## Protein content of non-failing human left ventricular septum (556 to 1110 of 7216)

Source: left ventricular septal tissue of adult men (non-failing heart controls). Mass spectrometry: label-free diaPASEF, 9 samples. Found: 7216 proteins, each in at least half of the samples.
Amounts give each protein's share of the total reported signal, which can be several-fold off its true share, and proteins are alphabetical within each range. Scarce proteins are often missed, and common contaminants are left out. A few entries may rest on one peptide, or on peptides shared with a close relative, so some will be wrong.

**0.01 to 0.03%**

| Gene | Protein |
| --- | --- |
| A1BG | Alpha-1B-glycoprotein |
| A2M | Alpha-2-macroglobulin |
| AASS | Alpha-aminoadipic semialdehyde synthase, mitochondrial |
| ABHD10 | Palmitoyl-protein thioesterase ABHD10, mitochondrial |
| ACAA1 | 3-ketoacyl-CoA thiolase, peroxisomal |
| ACAD8 | Isobutyryl-CoA dehydrogenase, mitochondrial |
| ACAD9 | Complex I assembly factor ACAD9, mitochondrial |
| ACADS | Short-chain specific acyl-CoA dehydrogenase, mitochondrial |
| ACADSB | Short/branched chain specific acyl-CoA dehydrogenase, mitochondrial |
| ACP1 | Low molecular weight phosphotyrosine protein phosphatase |
| ACTR1A | Alpha-centractin |
| ACTR1B | Beta-centractin |
| ACTR2 | Actin-related protein 2 |
| ACTR3 | Actin-related protein 3 |
| ACYP2 | Acylphosphatase-2 |
| ADHFE1 | Hydroxyacid-oxoacid transhydrogenase, mitochondrial |
| AFDN | Afadin |
| AGK | Acylglycerol kinase, mitochondrial |
| AGT | Angiotensinogen |
| AHSG | Alpha-2-HS-glycoprotein |
| AKR1A1 | Aldo-keto reductase family 1 member A1 |
| AKR7A2 | Aflatoxin B1 aldehyde reductase member 2 |
| ALAD | Delta-aminolevulinic acid dehydratase |
| ALDH7A1 | Alpha-aminoadipic semialdehyde dehydrogenase |
| AMBP | Protein AMBP |
| ANK1 | Ankyrin-1 |
| ANK3 | Ankyrin-3 |
| ANKFY1 | Rabankyrin-5 |
| ANKRD1 | Ankyrin repeat domain-containing protein 1 |
| ANKRD2 | Ankyrin repeat domain-containing protein 2 |
| ANP32A | Acidic leucine-rich nuclear phosphoprotein 32 family member A |
| AOC3 | Amine oxidase [copper-containing] 3 |
| AP2B1 | AP-2 complex subunit beta |
| APBA2 | Amyloid-beta A4 precursor protein-binding family A member 2 |
| APEH | Acylamino-acid-releasing enzyme |
| APEX1 | DNA repair nuclease/redox regulator APEX1 |
| APOBEC2 | C->U-editing enzyme APOBEC-2 |
| APOD | Apolipoprotein D |
| APRT | Adenine phosphoribosyltransferase |
| ARHGAP1 | Rho GTPase-activating protein 1 |
| ARL3 | ADP-ribosylation factor-like protein 3 |
| ARPC3 | Actin-related protein 2/3 complex subunit 3 |
| ARPC4 | Actin-related protein 2/3 complex subunit 4 |
| ASCC3 | Activating signal cointegrator 1 complex subunit 3 |
| ASH1L | Histone-lysine N-methyltransferase ASH1L |
| ATAD3A | ATPase family AAA domain-containing protein 3A |
| ATAD3B | ATPase family AAA domain-containing protein 3B |
| ATIC | Bifunctional purine biosynthesis protein ATIC |
| ATP1A2 | Sodium/potassium-transporting ATPase subunit alpha-2 |
| ATP2B4 | Plasma membrane calcium-transporting ATPase 4 |
| ATPAF1 | ATP synthase mitochondrial F1 complex assembly factor 1 |
| AZGP1 | Zinc-alpha-2-glycoprotein |
| B2M | Beta-2-microglobulin |
| BAG3 | BAG family molecular chaperone regulator 3 |
| BCAM | Basal cell adhesion molecule |
| BCAT2 | Branched-chain-amino-acid aminotransferase, mitochondrial |
| BCKDHA | 2-oxoisovalerate dehydrogenase subunit alpha, mitochondrial |
| BCL2L13 | Bcl-2-like protein 13 |
| BCS1L | Mitochondrial chaperone BCS1 |
| BLVRA | Biliverdin reductase A |
| BPHL | Serine hydrolase BPHL |
| C4A | Complement C4-A |
| C9 | Complement component C9 |
| CA1 | Carbonic anhydrase 1 |
| CALD1 | Caldesmon |
| CALU | Calumenin |
| CAMK2B | Calcium/calmodulin-dependent protein kinase type II subunit beta |
| CAND2 | Cullin-associated NEDD8-dissociated protein 2 |
| CAP2 | Adenylyl cyclase-associated protein 2 |
| CAPN1 | Calpain-1 catalytic subunit |
| CAPN2 | Calpain-2 catalytic subunit |
| CAPZA1 | F-actin-capping protein subunit alpha-1 |
| CAPZA2 | F-actin-capping protein subunit alpha-2 |
| CAPZB | F-actin-capping protein subunit beta |
| CAT | Catalase |
| CAVIN4 | Caveolae-associated protein 4 |
| CBR1 | Carbonyl reductase [NADPH] 1 |
| CBR4 | 3-oxoacyl-[acyl-carrier-protein] reductase |
| CCDC141 | Coiled-coil domain-containing protein 141 |
| CCT2 | T-complex protein 1 subunit beta |
| CCT4 | T-complex protein 1 subunit delta |
| CCT5 | T-complex protein 1 subunit epsilon |
| CCT6A | T-complex protein 1 subunit zeta |
| CCT6B | T-complex protein 1 subunit zeta-2 |
| CCT7 | T-complex protein 1 subunit eta |
| CDC37 | Hsp90 co-chaperone Cdc37 |
| CDC42 | Cell division control protein 42 homolog |
| CDCA7L | Cell division cycle-associated 7-like protein |
| CES2 | Cocaine esterase |
| CFB | Complement factor B |
| CFH | Complement factor H |
| CLEC1A | C-type lectin domain family 1 member A |
| CLIC1 | Chloride intracellular channel protein 1 |
| CLTB | Clathrin light chain B |
| CLTCL1 | Clathrin heavy chain 2 |
| CLU | Clusterin |
| CMBL | Carboxymethylenebutenolidase homolog |
| CMPK1 | UMP-CMP kinase |
| CNIH4 | Protein cornichon homolog 4 |
| CNN1 | Calponin-1 |
| COA3 | Cytochrome c oxidase assembly factor 3 homolog, mitochondrial |
| COL14A1 | Collagen alpha-1(XIV) chain |
| COL4A2 | Collagen alpha-2(IV) chain |
| COPA | Coatomer subunit alpha |
| COPB1 | Coatomer subunit beta |
| COQ3 | Ubiquinone biosynthesis O-methyltransferase, mitochondrial |
| COQ5 | 2-methoxy-6-polyprenyl-1,4-benzoquinol methylase, mitochondrial |
| COQ7 | NADPH-dependent 3-demethoxyubiquinone 3-hydroxylase, mitochondrial |
| COX20 | Cytochrome c oxidase assembly protein COX20, mitochondrial |
| CPNE3 | Copine-3 |
| CPT2 | Carnitine O-palmitoyltransferase 2, mitochondrial |
| CRKL | Crk-like protein |
| CSRP1 | Cysteine and glycine-rich protein 1 |
| CTNNA2 | Catenin alpha-2 |
| CTSB | Cathepsin B |
| CTSZ | Cathepsin Z |
| CUTA | Protein CutA |
| CYB5B | Cytochrome b5 type B |
| DARS1 | Aspartate--tRNA ligase, cytoplasmic |
| DARS2 | Aspartate--tRNA ligase, mitochondrial |
| DBT | Lipoamide acyltransferase component of branched-chain alpha-keto acid dehydrogenase complex, mitochondrial |
| DCTN1 | Dynactin subunit 1 |
| DCTN2 | Dynactin subunit 2 |
| DDAH2 | Putative hydrolase DDAH2 |
| DDB1 | DNA damage-binding protein 1 |
| DDX1 | ATP-dependent RNA helicase DDX1 |
| DDX17 | Probable ATP-dependent RNA helicase DDX17 |
| DDX39B | Spliceosome RNA helicase DDX39B |
| DHRS4 | Dehydrogenase/reductase SDR family member 4 |
| DHX9 | ATP-dependent RNA helicase A |
| DNAJA2 | DnaJ homolog subfamily A member 2 |
| DNAJA3 | DnaJ homolog subfamily A member 3, mitochondrial |
| DNAJB4 | DnaJ homolog subfamily B member 4 |
| DNAJC11 | DnaJ homolog subfamily C member 11 |
| DNM1L | Dynamin-1-like protein |
| DNPEP | Aspartyl aminopeptidase |
| DPYSL5 | Dihydropyrimidinase-related protein 5 |
| DSG2 | Desmoglein-2 |
| DTNA | Dystrobrevin alpha |
| DUSP3 | Dual specificity protein phosphatase 3 |
| DYSF | Dysferlin |
| EEF1B2 | Elongation factor 1-beta |
| EEF1D | Elongation factor 1-delta |
| EHD1 | EH domain-containing protein 1 |
| EHD3 | EH domain-containing protein 3 |
| EIF3C | Eukaryotic translation initiation factor 3 subunit C |
| EIF5 | Eukaryotic translation initiation factor 5 |
| EIF5A | Eukaryotic translation initiation factor 5A-1 |
| ELOC | Elongin-C |
| EML2 | Echinoderm microtubule-associated protein-like 2 |
| EPDR1 | Mammalian ependymin-related protein 1 |
| EPHX1 | Epoxide hydrolase 1 |
| ERH | Enhancer of rudimentary homolog |
| F9 | Coagulation factor IX |
| FABP4 | Fatty acid-binding protein, adipocyte |
| FAM162A | Protein FAM162A |
| FARSA | Phenylalanine--tRNA ligase alpha subunit |
| FARSB | Phenylalanine--tRNA ligase beta subunit |
| FBLN1 | Fibulin-1 |
| FERMT2 | Fermitin family homolog 2 |
| FGA | Fibrinogen alpha chain |
| FITM2 | Acyl-coenzyme A diphosphatase FITM2 |
| FKBP1C | Peptidyl-prolyl cis-trans isomerase FKBP1C |
| FKBP2 | Peptidyl-prolyl cis-trans isomerase FKBP2 |
| FLOT1 | Flotillin-1 |
| FN1 | Fibronectin |
| FN3K | Fructosamine-3-kinase |
| FUS | RNA-binding protein FUS |
| FXN | Frataxin, mitochondrial |
| FXYD1 | Phospholemman |
| GANAB | Neutral alpha-glucosidase AB |
| GC | Vitamin D-binding protein |
| GCDH | Glutaryl-CoA dehydrogenase, mitochondrial |
| GCSH | Glycine cleavage system H protein, mitochondrial |
| GDI1 | Rab GDP dissociation inhibitor alpha |
| GET3 | ATPase GET3 |
| GFM1 | Elongation factor G, mitochondrial |
| GIMAP6 | GTPase IMAP family member 6 |
| GLOD4 | Glyoxalase domain-containing protein 4 |
| GLRX | Glutaredoxin-1 |
| GNAI2 | Guanine nucleotide-binding protein G(i) subunit alpha-2 |
| GNAS | Guanine nucleotide-binding protein G(s) subunit alpha isoforms short |
| GNB2 | Guanine nucleotide-binding protein G(I)/G(S)/G(T) subunit beta-2 |
| GNG12 | Guanine nucleotide-binding protein G(I)/G(S)/G(O) subunit gamma-12 |
| GNPDA1 | Glucosamine-6-phosphate deaminase 1 |
| GPT2 | Alanine aminotransferase 2 |
| GPX1 | Glutathione peroxidase 1 |
| GPX4 | Phospholipid hydroperoxide glutathione peroxidase GPX4 |
| GRIPAP1 | GRIP1-associated protein 1 |
| GRPEL1 | GrpE protein homolog 1, mitochondrial |
| GSR | Glutathione reductase, mitochondrial |
| GSTK1 | Glutathione S-transferase kappa 1 |
| HARS1 | Histidine--tRNA ligase, cytoplasmic |
| HBD | Hemoglobin subunit delta |
| HEBP2 | Heme-binding protein 2 |
| HEXB | Beta-hexosaminidase subunit beta |
| HINT1 | Adenosine 5'-monophosphoramidase HINT1 |
| HINT2 | Adenosine 5'-monophosphoramidase HINT2 |
| HMGB1 | High mobility group protein B1 |
| HMGCL | Hydroxymethylglutaryl-CoA lyase, mitochondrial |
| HNRNPA1 | Heterogeneous nuclear ribonucleoprotein A1 |
| HNRNPD | Heterogeneous nuclear ribonucleoprotein D0 |
| HNRNPH1 | Heterogeneous nuclear ribonucleoprotein H |
| HNRNPH3 | Heterogeneous nuclear ribonucleoprotein H3 |
| HNRNPL | Heterogeneous nuclear ribonucleoprotein L |
| HNRNPM | Heterogeneous nuclear ribonucleoprotein M |
| HNRNPR | Heterogeneous nuclear ribonucleoprotein R |
| HNRNPU | Heterogeneous nuclear ribonucleoprotein U |
| HRG | Histidine-rich glycoprotein |
| HSD17B10 | 3-hydroxyacyl-CoA dehydrogenase type-2 |
| HSD17B12 | Very-long-chain 3-oxoacyl-CoA reductase |
| HSD17B4 | Peroxisomal multifunctional enzyme type 2 |
| HSD17B8 | (3R)-3-hydroxyacyl-CoA dehydrogenase |
| HSDL1 | Inactive hydroxysteroid dehydrogenase-like protein 1 |
| HSP90AB2P | Putative heat shock protein HSP 90-beta 2 |
| HSP90AB3P | Putative heat shock protein HSP 90-beta-3 |
| HSP90AB4P | Putative heat shock protein HSP 90-beta 4 |
| HSPA4 | Heat shock 70 kDa protein 4 |
| IARS2 | Isoleucine--tRNA ligase, mitochondrial |
| IBA57 | Iron-sulfur cluster assembly factor IBA57, mitochondrial |
| IDH1 | Isocitrate dehydrogenase [NADP] cytoplasmic |
| IDH3B | Isocitrate dehydrogenase [NAD] subunit beta, mitochondrial |
| IGHG2 | Immunoglobulin heavy constant gamma 2 |
| IGHM | Immunoglobulin heavy constant mu |
| IGKV3-20 | Immunoglobulin kappa variable 3-20 |
| IGKV3D-11/IGKV3-11 | Immunoglobulin kappa variable 3D-11 |
| IGLL5 | Immunoglobulin lambda-like polypeptide 5 |
| ILF3 | Interleukin enhancer-binding factor 3 |
| ILK | Scaffold protein ILK |
| IPO5 | Importin-5 |
| ISOC1 | Isochorismatase domain-containing protein 1 |
| ISOC2 | Isochorismatase domain-containing protein 2 |
| ITGB1 | Integrin beta-1 |
| ITIH1 | Inter-alpha-trypsin inhibitor heavy chain H1 |
| ITIH2 | Inter-alpha-trypsin inhibitor heavy chain H2 |
| IVD | Isovaleryl-CoA dehydrogenase, mitochondrial |
| KARS1 | Lysine--tRNA ligase |
| KCTD12 | BTB/POZ domain-containing protein KCTD12 |
| KIF5B | Kinesin-1 heavy chain |
| KLHL41 | Kelch-like protein 41 |
| KNG1 | Kininogen-1 |
| KPNB1 | Importin subunit beta-1 |
| LACTB | Serine beta-lactamase-like protein LACTB, mitochondrial |
| LAMA4 | Laminin subunit alpha-4 |
| LAMA5 | Laminin subunit alpha-5 |
| LAMB1 | Laminin subunit beta-1 |
| LAMTOR1 | Ragulator complex protein LAMTOR1 |
| LANCL1 | Glutathione S-transferase LANCL1 |
| LAP3 | Cytosol aminopeptidase |
| LASP1 | LIM and SH3 domain protein 1 |
| LCP1 | Plastin-2 |
| LDHAL6B | L-lactate dehydrogenase A-like 6B |
| LDHD | Probable D-lactate dehydrogenase, mitochondrial |
| LIMS2 | LIM and senescent cell antigen-like-containing domain protein 2 |
| LMCD1 | LIM and cysteine-rich domains protein 1 |
| LMNB2 | Lamin-B2 |
| LMO7 | LIM domain only protein 7 |
| LMOD2 | Leiomodin-2 |
| LRRC47 | Leucine-rich repeat-containing protein 47 |
| LTA4H | Leukotriene A-4 hydrolase |
| LYPLA1 | Acyl-protein thioesterase 1 |
| LYPLAL1 | Lysophospholipase-like protein 1 |
| LYRM7 | Complex III assembly factor LYRM7 |
| MACROH2A1 | Core histone macro-H2A.1 |
| MAGED2 | Melanoma-associated antigen D2 |
| MAP3K20 | Mitogen-activated protein kinase kinase kinase 20 |
| MAPK14 | Mitogen-activated protein kinase 14 |
| MAPRE1 | Microtubule-associated protein RP/EB family member 1 |
| MAPRE2 | Microtubule-associated protein RP/EB family member 2 |
| MARCHF5 | E3 ubiquitin-protein ligase MARCHF5 |
| MAT2B | Methionine adenosyltransferase 2 subunit beta |
| MCTS1 | Malignant T-cell-amplified sequence 1 |
| ME2 | NAD-dependent malic enzyme, mitochondrial |
| MECR | Enoyl-[acyl-carrier-protein] reductase, mitochondrial |
| MED14 | Mediator of RNA polymerase II transcription subunit 14 |
| MFAP5 | Microfibrillar-associated protein 5 |
| MFGE8 | Lactadherin |
| MFN2 | Mitofusin-2 |
| MGST2 | Microsomal glutathione S-transferase 2 |
| MICOS10 | MICOS complex subunit MIC10 |
| MIX23 | Protein MIX23 |
| MLEC | Malectin |
| MMUT | Methylmalonyl-CoA mutase, mitochondrial |
| MPST | 3-mercaptopyruvate sulfurtransferase |
| MSH3 | DNA mismatch repair protein Msh3 |
| MSRB2 | Methionine-R-sulfoxide reductase B2, mitochondrial |
| MT-CO3 | Cytochrome c oxidase subunit 3 |
| MT-ND1 | NADH-ubiquinone oxidoreductase chain 1 |
| MT-ND3 | NADH-ubiquinone oxidoreductase chain 3 |
| MT-ND4 | NADH-ubiquinone oxidoreductase chain 4 |
| MT-ND5 | NADH-ubiquinone oxidoreductase chain 5 |
| MT-ND6 | NADH-ubiquinone oxidoreductase chain 6 |
| MTARC2 | Mitochondrial amidoxime reducing component 2 |
| MTCH1 | Mitochondrial carrier homolog 1 |
| MTFR1L | Mitochondrial fission regulator 1-like |
| MTHFD1 | C-1-tetrahydrofolate synthase, cytoplasmic |
| MTX1 | Metaxin-1 |
| MVB12B | Multivesicular body subunit 12B |
| MYH10 | Myosin-10 |
| MYH14 | Myosin-14 |
| MYL5 | Myosin light chain 5 |
| MYL6 | Myosin light polypeptide 6 |
| MYLK3 | Myosin light chain kinase 3 |
| MYO1C | Unconventional myosin-Ic |
| MYPN | Myopalladin |
| MYZAP | Myocardial zonula adherens protein |
| NAGK | N-acetyl-D-glucosamine kinase |
| NAMPT | Nicotinamide phosphoribosyltransferase |
| NAP1L4 | Nucleosome assembly protein 1-like 4 |
| NAPA | Alpha-soluble NSF attachment protein |
| NCAM1 | Neural cell adhesion molecule 1 |
| NCEH1 | Neutral cholesterol ester hydrolase 1 |
| NDUFA1 | NADH dehydrogenase [ubiquinone] 1 alpha subcomplex subunit 1 |
| NDUFAF2 | NADH dehydrogenase [ubiquinone] 1 alpha subcomplex assembly factor 2 |
| NDUFAF4 | NADH dehydrogenase [ubiquinone] 1 alpha subcomplex assembly factor 4 |
| NDUFB2 | NADH dehydrogenase [ubiquinone] 1 beta subcomplex subunit 2, mitochondrial |
| NDUFB6 | NADH dehydrogenase [ubiquinone] 1 beta subcomplex subunit 6 |
| NES | Nestin |
| NEXN | Nexilin |
| NFU1 | NFU1 iron-sulfur cluster scaffold homolog, mitochondrial |
| NHLRC2 | NHL repeat-containing protein 2 |
| NIPSNAP3A | Protein NipSnap homolog 3A |
| NIT1 | Deaminated glutathione amidase |
| NIT2 | Omega-amidase NIT2 |
| NLRX1 | NLR family member X1 |
| NPM1 | Nucleophosmin |
| NRAP | Nebulin-related-anchoring protein |
| NSFL1C | NSFL1 cofactor p47 |
| NUBPL | Iron-sulfur cluster transfer protein NUBPL |
| NUP93 | Nuclear pore complex protein Nup93 |
| NUTF2 | Nuclear transport factor 2 |
| OBSL1 | Obscurin-like protein 1 |
| OPA1 | Dynamin-like GTPase OPA1, mitochondrial |
| PABPC1 | Polyadenylate-binding protein 1 |
| PABPC4 | Polyadenylate-binding protein 4 |
| PACSIN3 | Protein kinase C and casein kinase substrate in neurons protein 3 |
| PAICS | Bifunctional phosphoribosylaminoimidazole carboxylase/phosphoribosylaminoimidazole succinocarboxamide synthetase |
| PALLD | Palladin |
| PALMD | Palmdelphin |
| PARVA | Alpha-parvin |
| PAX8 | Paired box protein Pax-8 |
| PCCA | Propionyl-CoA carboxylase alpha chain, mitochondrial |
| PCCB | Propionyl-CoA carboxylase beta chain, mitochondrial |
| PCYT2 | Ethanolamine-phosphate cytidylyltransferase |
| PDCD6IP | Programmed cell death 6-interacting protein |
| PDIA4 | Protein disulfide-isomerase A4 |
| PDK1 | [Pyruvate dehydrogenase (acetyl-transferring)] kinase isozyme 1, mitochondrial |
| PDK3 | [Pyruvate dehydrogenase (acetyl-transferring)] kinase isozyme 3, mitochondrial |
| PDK4 | [Pyruvate dehydrogenase (acetyl-transferring)] kinase isozyme 4, mitochondrial |
| PDPR | Pyruvate dehydrogenase phosphatase regulatory subunit, mitochondrial |
| PFDN4 | Prefoldin subunit 4 |
| PGD | 6-phosphogluconate dehydrogenase, decarboxylating |
| PGLS | 6-phosphogluconolactonase |
| PGP | Glycerol-3-phosphate phosphatase |
| PGRMC2 | Membrane-associated progesterone receptor component 2 |
| PHPT1 | 14 kDa phosphohistidine phosphatase |
| PLD3 | 5'-3' exonuclease PLD3 |
| PLG | Plasminogen |
| PLGRKT | Plasminogen receptor (KT) |
| PLN | Phospholamban |
| PLS3 | Plastin-3 |
| PMPCB | Mitochondrial-processing peptidase subunit beta |
| PNPT1 | Polyribonucleotide nucleotidyltransferase 1, mitochondrial |
| POPDC2 | Popeye domain-containing protein 2 |
| POTEF | POTE ankyrin domain family member F |
| PPA1 | Inorganic pyrophosphatase |
| PPIB | Peptidyl-prolyl cis-trans isomerase B |
| PPP1CA | Serine/threonine-protein phosphatase PP1-alpha catalytic subunit |
| PPP1CB | Serine/threonine-protein phosphatase PP1-beta catalytic subunit |
| PPP1R12C | Protein phosphatase 1 regulatory subunit 12C |
| PPP1R7 | Protein phosphatase 1 regulatory subunit 7 |
| PPP2CA | Serine/threonine-protein phosphatase 2A catalytic subunit alpha isoform |
| PPP2R2A | Serine/threonine-protein phosphatase 2A 55 kDa regulatory subunit B alpha isoform |
| PPT1 | Palmitoyl-protein thioesterase 1 |
| PRKAA2 | 5'-AMP-activated protein kinase catalytic subunit alpha-2 |
| PRKAG2 | 5'-AMP-activated protein kinase subunit gamma-2 |
| PRKAR1A | cAMP-dependent protein kinase type I-alpha regulatory subunit |
| PRKAR2A | cAMP-dependent protein kinase type II-alpha regulatory subunit |
| PRXL2A | Peroxiredoxin-like 2A |
| PSAT1 | Phosphoserine aminotransferase |
| PSMA1 | Proteasome subunit alpha type-1 |
| PSMA2 | Proteasome subunit alpha type-2 |
| PSMA3 | Proteasome subunit alpha type-3 |
| PSMA4 | Proteasome subunit alpha type-4 |
| PSMA5 | Proteasome subunit alpha type-5 |
| PSMB4 | Proteasome subunit beta type-4 |
| PSMB5 | Proteasome subunit beta type-5 |
| PSMB6 | Proteasome subunit beta type-6 |
| PSMC2 | 26S proteasome regulatory subunit 7 |
| PSMC3 | 26S proteasome regulatory subunit 6A |
| PSMC6 | 26S proteasome regulatory subunit 10B |
| PSMD1 | 26S proteasome non-ATPase regulatory subunit 1 |
| PSMD11 | 26S proteasome non-ATPase regulatory subunit 11 |
| PSMD6 | 26S proteasome non-ATPase regulatory subunit 6 |
| PSMD7 | 26S proteasome non-ATPase regulatory subunit 7 |
| PSMD9 | 26S proteasome non-ATPase regulatory subunit 9 |
| PSME2 | Proteasome activator complex subunit 2 |
| PTGDS | Prostaglandin-H2 D-isomerase |
| PTGES2 | Prostaglandin E synthase 2 |
| PTGES3 | Prostaglandin E synthase 3 |
| PTGR1 | Prostaglandin reductase 1 |
| PTGR2 | Prostaglandin reductase 2 |
| PTGR3 | Prostaglandin reductase 3 |
| PTPN21 | Tyrosine-protein phosphatase non-receptor type 21 |
| PURA | Transcriptional activator protein Pur-alpha |
| PURB | Transcriptional regulator protein Pur-beta |
| RAB11B | Ras-related protein Rab-11B |
| RAB18 | Ras-related protein Rab-18 |
| RAB21 | Ras-related protein Rab-21 |
| RAB2A | Ras-related protein Rab-2A |
| RAB5B | Ras-related protein Rab-5B |
| RAB5C | Ras-related protein Rab-5C |
| RAB7A | Ras-related protein Rab-7a |
| RAD23B | UV excision repair protein RAD23 homolog B |
| RDH13 | Retinol dehydrogenase 13 |
| REEP5 | Receptor expression-enhancing protein 5 |
| REXO2 | Oligoribonuclease, mitochondrial |
| RIDA | 2-iminobutanoate/2-iminopropanoate deaminase |
| RMDN1 | Regulator of microtubule dynamics protein 1 |
| RPL10A | Large ribosomal subunit protein uL1 |
| RPL11 | Large ribosomal subunit protein uL5 |
| RPL12 | Large ribosomal subunit protein uL11 |
| RPL18 | Large ribosomal subunit protein eL18 |
| RPL22 | Large ribosomal subunit protein eL22 |
| RPL30 | Large ribosomal subunit protein eL30 |
| RPL31 | Large ribosomal subunit protein eL31 |
| RPL35A | Large ribosomal subunit protein eL33 |
| RPL6 | Large ribosomal subunit protein eL6 |
| RPL7 | Large ribosomal subunit protein uL30 |
| RPL9 | Large ribosomal subunit protein uL6 |
| RPN1 | Dolichyl-diphosphooligosaccharide--protein glycosyltransferase subunit 1 |
| RPN2 | Dolichyl-diphosphooligosaccharide--protein glycosyltransferase subunit 2 |
| RPS12 | Small ribosomal subunit protein eS12 |
| RPS13 | Small ribosomal subunit protein uS15 |
| RPS14 | Small ribosomal subunit protein uS11 |
| RPS15A | Small ribosomal subunit protein uS8 |
| RPS18 | Small ribosomal subunit protein uS13 |
| RPS19 | Small ribosomal subunit protein eS19 |
| RPS2 | Small ribosomal subunit protein uS5 |
| RPS20 | Small ribosomal subunit protein uS10 |
| RPS25 | Small ribosomal subunit protein eS25 |
| RPS3A | Small ribosomal subunit protein eS1 |
| RPS5 | Small ribosomal subunit protein uS7 |
| RPS6 | Small ribosomal subunit protein eS6 |
| RPS9 | Small ribosomal subunit protein uS4 |
| RRAS | Ras-related protein R-Ras |
| RTCB | RNA-splicing ligase RtcB homolog |
| RTRAF | RNA transcription, translation and transport factor protein |
| RUVBL1 | RuvB-like 1 |
| S100A10 | Protein S100-A10 |
| S100A13 | Protein S100-A13 |
| S100A4 | Protein S100-A4 |
| SCAND3 | SCAN domain-containing protein 3 |
| SCCPDH | Saccharopine dehydrogenase-like oxidoreductase |
| SCO1 | Protein SCO1 homolog, mitochondrial |
| SDHD | Succinate dehydrogenase [ubiquinone] cytochrome b small subunit, mitochondrial |
| SEPHS1 | Selenide, water dikinase 1 |
| SEPTIN2 | Septin-2 |
| SEPTIN7 | Septin-7 |
| SERBP1 | SERPINE1 mRNA-binding protein 1 |
| SERPINB1 | Leukocyte elastase inhibitor |
| SERPINB9 | Serpin B9 |
| SERPINC1 | Antithrombin-III |
| SERPING1 | Plasma protease C1 inhibitor |
| SFPQ | Splicing factor, proline- and glutamine-rich |
| SFXN1 | Sideroflexin-1 |
| SGCA | Alpha-sarcoglycan |
| SGCG | Gamma-sarcoglycan |
| SGTA | Small glutamine-rich tetratricopeptide repeat-containing protein alpha |
| SIAE | Sialate O-acetylesterase |
| SIRT5 | NAD-dependent protein deacylase sirtuin-5, mitochondrial |
| SLC25A24 | Mitochondrial adenyl nucleotide antiporter SLC25A24 |
| SLC25A40 | Mitochondrial glutathione transporter SLC25A40 |
| SLC27A1 | Long-chain fatty acid transport protein 1 |
| SLC27A6 | Long-chain fatty acid transport protein 6 |
| SLC8A1 | Sodium/calcium exchanger 1 |
| SLIRP | SRA stem-loop-interacting RNA-binding protein, mitochondrial |
| SMIM20 | Small integral membrane protein 20 |
| SNTA1 | Alpha-1-syntrophin |
| SNX3 | Sorting nexin-3 |
| SPG7 | Mitochondrial inner membrane m-AAA protease component paraplegin |
| SPR | Sepiapterin reductase |
| SPRYD4 | SPRY domain-containing protein 4 |
| SPTA1 | Spectrin alpha chain, erythrocytic 1 |
| SRI | Sorcin |
| SSBP1 | Single-stranded DNA-binding protein, mitochondrial |
| SSPN | Sarcospan |
| ST13 | Hsc70-interacting protein |
| STBD1 | Starch-binding domain-containing protein 1 |
| STOML2 | Stomatin-like protein 2, mitochondrial |
| STT3B | Dolichyl-diphosphooligosaccharide--protein glycosyltransferase subunit STT3B |
| STX7 | Syntaxin-7 |
| SUOX | Sulfite oxidase, mitochondrial |
| SVIL | Supervillin |
| SYNCRIP | Heterogeneous nuclear ribonucleoprotein Q |
| TAGLN2 | Transgelin-2 |
| TALDO1 | Transaldolase |
| TAX1BP3 | Tax1-binding protein 3 |
| TBCA | Tubulin-specific chaperone A |
| TCP1 | T-complex protein 1 subunit alpha |
| TFAM | Transcription factor A, mitochondrial |
| THBS4 | Thrombospondin-4 |
| TIMM13 | Mitochondrial import inner membrane translocase subunit Tim13 |
| TIMM21 | Mitochondrial import inner membrane translocase subunit Tim21 |
| TIMM44 | Mitochondrial import inner membrane translocase subunit TIM44 |
| TIMM50 | Mitochondrial import inner membrane translocase subunit TIM50 |
| TIMM8A | Mitochondrial import inner membrane translocase subunit Tim8 A |
| TINAGL1 | Tubulointerstitial nephritis antigen-like |
| TLN1 | Talin-1 |
| TLN2 | Talin-2 |
| TMEM109 | Voltage-gated monoatomic cation channel TMEM109 |
| TMEM126A | Transmembrane protein 126A |
| TMEM143 | Transmembrane protein 143 |
| TMEM65 | Transmembrane protein 65 |
| TMLHE | Trimethyllysine dioxygenase, mitochondrial |
| TNS1 | Tensin-1 |
| TNXB | Tenascin-X |
| TOMM20 | Mitochondrial import receptor subunit TOM20 homolog |
| TOMM70 | Mitochondrial import receptor subunit TOM70 |
| TPD52L2 | Tumor protein D54 |
| TPP1 | Tripeptidyl-peptidase 1 |
| TRAP1 | Heat shock protein 75 kDa, mitochondrial |
| TST | Thiosulfate sulfurtransferase |
| TUBA3E | Tubulin alpha-3E chain |
| TUBB2A | Tubulin beta-2A chain |
| TUBB6 | Tubulin beta-6 chain |
| TXN2 | Thioredoxin, mitochondrial |
| TXNDC17 | Thioredoxin domain-containing protein 17 |
| TXNL1 | Thioredoxin-like protein 1 |
| TXNRD1 | Thioredoxin reductase 1, cytoplasmic |
| TXNRD2 | Thioredoxin reductase 2, mitochondrial |
| UBA1 | Ubiquitin-like modifier-activating enzyme 1 |
| UBE2D2 | Ubiquitin-conjugating enzyme E2 D2 |
| UBE2M | NEDD8-conjugating enzyme Ubc12 |
| UNC45A | Protein unc-45 homolog A |
| UQCR10 | Cytochrome b-c1 complex subunit 9 |
| URB2 | Unhealthy ribosome biogenesis protein 2 homolog |
| USP14 | Ubiquitin carboxyl-terminal hydrolase 14 |
| USP5 | Ubiquitin carboxyl-terminal hydrolase 5 |
| UTRN | Utrophin |
| UVRAG | UV radiation resistance-associated gene protein |
| VAPA | Vesicle-associated membrane protein-associated protein A |
| VAPB | Vesicle-associated membrane protein-associated protein B/C |
| VAT1 | Synaptic vesicle membrane protein VAT-1 homolog |
| VPS35 | Vacuolar protein sorting-associated protein 35 |
| VTN | Vitronectin |
| VWA8 | von Willebrand factor A domain-containing protein 8 |
| WDR26 | WD repeat-containing protein 26 |
| XIRP2 | Xin actin-binding repeat-containing protein 2 |
| XPNPEP1 | Xaa-Pro aminopeptidase 1 |
| YBX1 | Y-box-binding protein 1 |
| YBX3 | Y-box-binding protein 3 |
| YWHAH | 14-3-3 protein eta |
| ZNF530 | Zinc finger protein 530 |
| ZYX | Zyxin |